== Mus musculus Eif2s3x (Eukaryotic translation initiation factor 2 subunit 3, X-linked) (entries 1 to 193 of 386) ==

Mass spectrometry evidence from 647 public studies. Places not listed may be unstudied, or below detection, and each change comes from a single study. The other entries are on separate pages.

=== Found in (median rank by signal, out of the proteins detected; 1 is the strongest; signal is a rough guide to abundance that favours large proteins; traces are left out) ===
Th2 cells; no. 160 of 7200 (2 studies, 120 to 200)
lung adenocarcinoma cells; no. 150 of 5500 (1 study)
head; no. 160 of 5800 (1 study)
spinal cord neural stem cells; no. 160 of 5400 (1 study)
small cell lung cancer cells; no. 200 of 5700 (1 study)
BV-2 cells; no. 210 of 6200 (3 studies, 180 to 310)
somites; no. 250 of 7500 (1 study)
KPK cells; no. 180 of 3700 (1 study)
anterior presomitic mesoderm; no. 260 of 7500 (1 study)
posterior presomitic mesoderm; no. 260 of 7400 (1 study)
blood progenitor cells; no. 280 of 8300 (1 study)
T-cell blasts; no. 200 of 4100 (1 study)
MPC3 cells; no. 170 of 2500 (1 study)
lens fiber cells; no. 170 of 2300 (1 study)
immortalized macrophages; no. 270 of 4900 (1 study)
KP-1 cells; no. 240 of 3600 (1 study)
embryonic stem cells; no. 280 of 5000 (22 studies, middle half 230 to 510)
Hoxb8-FL cells; no. 200 of 2600 (1 study)
CLU177 cells; no. 260 of 4100 (1 study)
IMG microglial cells; no. 360 of 7700 (2 studies, 280 to 450)
pluripotent stem cells; no. 350 of 7000 (1 study)
CD4+ T cells; no. 330 of 6100 (9 studies, middle half 290 to 530)
fibroblasts; no. 390 of 7900 (1 study)
tendon; no. 210 of 2300 (1 study)
CD8+ T cells; no. 340 of 5700 (13 studies, middle half 250 to 590)
lung fibroblasts; no. 380 of 7100 (1 study)
B16-F10 cells; no. 390 of 7400 (1 study)
gastruloids; no. 320 of 5000 (1 study)
bone marrow pro/pre-B cells; no. 300 of 4200 (1 study)
AML cells; no. 350 of 5600 (1 study)
tenocytes; no. 380 of 6200 (1 study)
C2C12 cells; no. 380 of 6100 (2 studies, 330 to 430)
spinal cord stem cell cultures; no. 340 of 4900 (1 study)
B cells; no. 380 of 6000 (3 studies, 120 to 1100)
neocortex; no. 360 of 5100 (1 study)
lung neutrophils; no. 340 of 4200 (1 study)
colon (Mus musculus with Citrobacter rodentium); no. 360 of 4700 (1 study)
GT1-7 cells; no. 320 of 3700 (1 study)
AML12 cells; no. 340 of 4100 (1 study)
embryonic fibroblasts; no. 380 of 4800 (20 studies, middle half 330 to 500)
liver sinusoidal endothelial cells; no. 450 of 6500 (1 study)
ileum; no. 430 of 6100 (1 study)
NIH-3T3 cells; no. 420 of 5700 (5 studies, 390 to 510)
pancreas; no. 390 of 4800 (4 studies, 290 to 1000)
pericytes; no. 400 of 5000 (1 study)
T cells; no. 360 of 4000 (3 studies, 220 to 450)
lung tumor-derived cells; no. 240 of 1800 (1 study)
neural stem cells; no. 340 of 3600 (4 studies, 240 to 570)
Hepa 1-6 cells; no. 450 of 6100 (2 studies, 300 to 600)
hematopoietic progenitor cells; no. 480 of 6600 (1 study)
skin fibroblasts; no. 440 of 5400 (1 study)
cultured microglia; no. 500 of 7000 (1 study)
hepatoma cells; no. 570 of 8600 (1 study)
pancreatic cancer organoids; no. 440 of 5100 (1 study)
Neuro-2a cells; no. 470 of 5200 (2 studies, 410 to 530)
distal colon; no. 500 of 6000 (1 study)
bEnd.3 cells; no. 480 of 5300 (2 studies, 290 to 670)
cortical thymic epithelial cells; no. 360 of 2900 (1 study)
Paneth cells (Mus musculus with Salmonella enterica); no. 450 of 4600 (1 study)
liver endothelial cells; no. 440 of 4100 (1 study)
proximal colon; no. 530 of 5900 (1 study)
MH22a cells; no. 550 of 6300 (1 study)
cortical cultures (Mus musculus with Human alphaherpesvirus 1); no. 450 of 4100 (1 study)
Paneth cells; no. 470 of 4600 (1 study)
mini-oocytes; no. 540 of 6000 (1 study)
hippocampal neurons; no. 630 of 8000 (1 study)
saliva; no. 370 of 2700 (1 study)
blood basophils; no. 430 of 3700 (1 study)
synovial fluid cells; no. 400 of 3100 (1 study)
colon epithelium (Mus musculus with Citrobacter rodentium); no. 580 of 6300 (1 study)
embryo; no. 540 of 5400 (2 studies, 200 to 880)
Pfa1 embryonic fibroblasts; no. 320 of 1900 (1 study)
full-grown oocytes; no. 450 of 3800 (2 studies, 290 to 610)
submandibular gland; no. 460 of 3900 (1 study)
oocytes and preimplantation embryos; no. 380 of 2600 (1 study)
kidney glomerulus; no. 690 of 8800 (1 study)
muscle satellite cells; no. 380 of 2700 (1 study)
marginal zone B cells; no. 520 of 4900 (1 study)
MEF cells; no. 540 of 5100 (1 study)
splenic marginal zone B cells; no. 520 of 4900 (1 study)
RAW264.7 cells; no. 540 of 5100 (2 studies, 360 to 720)
J774A.1 cells; no. 160 of 430 (1 study)
embryonic cerebral cortex; no. 600 of 6200 (2 studies, 430 to 770)
cardiac outflow tract; no. 610 of 6200 (1 study)
γδT17 cells; no. 600 of 6100 (1 study)
lung tumor; no. 520 of 4400 (1 study)
bone marrow inflammatory monocytes; no. 640 of 6700 (1 study)
spinal cord macrophages; no. 710 of 8400 (1 study)
splenic red pulp macrophages; no. 640 of 6400 (1 study)
peritoneal exudate cells; no. 560 of 4700 (1 study)
neuroblastoma tumor; no. 730 of 8200 (2 studies, 490 to 970)
spleen; no. 660 of 6600 (11 studies, middle half 510 to 810)
alveolar type 2 cells; no. 500 of 3700 (1 study)
ovary; no. 680 of 6900 (2 studies, 620 to 750)
dorsal root ganglion; no. 680 of 6600 (2 studies, 390 to 970)
pancreatic epithelial cells; no. 610 of 5400 (1 study)
peritoneal mast cells; no. 580 of 4700 (1 study)
TtT/GF cells; no. 370 of 2000 (1 study)
leukemia stem cells; no. 660 of 6100 (2 studies, 400 to 910)
bone marrow neutrophils; no. 540 of 4100 (2 studies, 400 to 690)
bone marrow-derived macrophages; no. 510 of 3600 (11 studies, middle half 450 to 680)
mIMCD-3 cells; no. 620 of 5100 (2 studies, 310 to 920)
Y1 cells; no. 510 of 3400 (1 study)
cortical cultures; no. 570 of 4200 (1 study)
neural progenitor cells; no. 550 of 4000 (2 studies, 190 to 920)
pancreatic cancer cells; no. 750 of 7100 (1 study)
fetal liver HSPCs; no. 540 of 3800 (1 study)
monocytic MDSCs; no. 380 of 1900 (1 study)
bone marrow; no. 710 of 6200 (3 studies, 530 to 760)
granulosa cells; no. 510 of 3200 (1 study)
intestine; no. 780 of 7600 (3 studies, 380 to 1700)
peritoneal macrophages; no. 740 of 6800 (1 study)
pancreatic islets; no. 780 of 7200 (4 studies, 420 to 1100)
activated CD4+ T cells; no. 620 of 4600 (2 studies, 390 to 860)
bone marrow-derived macrophages (Mus musculus with Mycobacterium avium); no. 430 of 2100 (1 study)
embryo head; no. 810 of 7400 (1 study)
J774A.1 cells (Mus musculus with Mycobacterium smegmatis); no. 200 of 430 (1 study)
lacrimal gland; no. 370 of 1500 (1 study)
stomach; no. 850 of 7700 (3 studies, 680 to 870)
dorsal root ganglion macrophages; no. 420 of 1900 (1 study)
naive CD4+ T cells; no. 580 of 3500 (4 studies, 340 to 640)
Hoxb8-derived macrophages; no. 710 of 5100 (2 studies, 700 to 720)
mesangial cells; no. 590 of 3500 (1 study)
podocytes; no. 740 of 5500 (2 studies, 540 to 940)
bone marrow-derived dendritic cells; no. 540 of 2900 (2 studies, 400 to 690)
diaphragm; no. 790 of 6100 (1 study)
C2C12 myotubes; no. 750 of 5400 (2 studies, 340 to 1200)
cytotoxic T cells; no. 840 of 6800 (3 studies, 700 to 930)
epididymal white adipose tissue; no. 700 of 4600 (4 studies, 500 to 2600)
glomerular endothelial cells; no. 650 of 4000 (1 study)
oocytes; no. 470 of 2000 (5 studies, 240 to 620)
thoracic aorta; no. 930 of 7900 (1 study)
calvarial osteoblasts; no. 730 of 4800 (1 study)
late 2-cell embryo; no. 760 of 5200 (2 studies, 630 to 890)
ML-1 cells; no. 880 of 7000 (1 study)
PMJ2-R cells; no. 200 of 370 (1 study)
cortical GFP-negative cells; no. 680 of 3900 (2 studies, 630 to 730)
large intestine; no. 920 of 7300 (1 study)
late 1-cell embryo; no. 790 of 5200 (2 studies, 650 to 920)
cultured hippocampal neurons; no. 730 of 4400 (1 study)
primary neurons; no. 1100 of 9200 (1 study)
colon; no. 630 of 3300 (12 studies, middle half 580 to 980)
gonadal white adipocytes; no. 970 of 7600 (1 study)
small intestine; no. 860 of 6000 (2 studies, 700 to 1000)
hepatocellular carcinoma tumor; no. 380 of 1100 (1 study)
spleen B cells; no. 890 of 5900 (2 studies, 440 to 1300)
retina; no. 770 of 4400 (13 studies, middle half 520 to 920)
morula; no. 760 of 4300 (2 studies, 750 to 770)
forebrain excitatory neurons; no. 790 of 4700 (1 study)
inhibitory forebrain neurons; no. 720 of 3800 (1 study)
prostate; no. 650 of 3100 (2 studies, 620 to 680)
back skin; no. 710 of 3600 (1 study)
cortico-hippocampal neurons; no. 730 of 3800 (1 study)
colon epithelial cells; no. 980 of 6800 (3 studies, 780 to 1400)
RAW264.7 cells (Mus musculus with Streptococcus suis); no. 630 of 2800 (1 study)
mast cells; no. 980 of 6600 (1 study)
muscle; no. 720 of 3500 (1 study)
gastric epithelial cells; no. 810 of 4400 (1 study)
sublingual gland; no. 760 of 3900 (1 study)
intestinal epithelial cells; no. 1100 of 7300 (1 study)
MII oocytes; no. 900 of 5200 (2 studies, 700 to 1100)
blastocyst; no. 830 of 4400 (3 studies, 200 to 1500)
liver; no. 820 of 4300 (81 studies, middle half 690 to 1200)
induced regulatory T cells; no. 780 of 3800 (1 study)
lung; no. 970 of 5700 (15 studies, middle half 660 to 1500)
right atrium; no. 950 of 5500 (2 studies, 930 to 970)
intestinal organoids; no. 850 of 4400 (2 studies, 550 to 1200)
bone marrow-derived dendritic cells (Mus musculus with Murine coronavirus); no. 650 of 2600 (1 study)
cortical neurons; no. 920 of 5100 (6 studies, 440 to 1300)
hippocampal graft (Homo sapiens with Mus musculus); no. 1100 of 7600 (1 study)
naive CD8+ T cells; no. 890 of 4700 (2 studies, 550 to 1200)
gonadal adipose tissue; no. 1000 of 6400 (1 study)
heart left ventricle; no. 900 of 4700 (2 studies, 870 to 920)
lineage-negative bone marrow cells; no. 840 of 4000 (1 study)
blood myeloid cells; no. 1000 of 6000 (1 study)
colon crypt stem cells; no. 530 of 1600 (1 study)
left atrium; no. 970 of 5300 (2 studies, 960 to 980)
hematopoietic stem cells; no. 940 of 4900 (2 studies, 570 to 1300)
rod photoreceptors; no. 440 of 1100 (1 study)
prefrontal cortex; no. 1000 of 5600 (4 studies, 880 to 1700)
right ventricle; no. 960 of 4900 (3 studies, 860 to 1300)
immortalized bone marrow-derived macrophages; no. 860 of 3900 (4 studies, 190 to 1000)
activated B cells; no. 1200 of 7800 (2 studies, 920 to 1500)
adipose tissue; no. 1100 of 6500 (1 study)
jejunum; no. 1000 of 5400 (3 studies, 790 to 2800)
liver-recruited macrophages; no. 950 of 4600 (1 study)
mixed forebrain culture; no. 820 of 3300 (1 study)
MIN6 cells; no. 1300 of 8300 (1 study)
colon absorptive progenitor cells; no. 580 of 1600 (1 study)
skin; no. 750 of 2700 (3 studies, 450 to 900)
Th17 cells; no. 990 of 4600 (2 studies, 660 to 1300)
cerebellum; no. 990 of 4500 (8 studies, middle half 940 to 1100)
colon enterocytes; no. 580 of 1500 (1 study)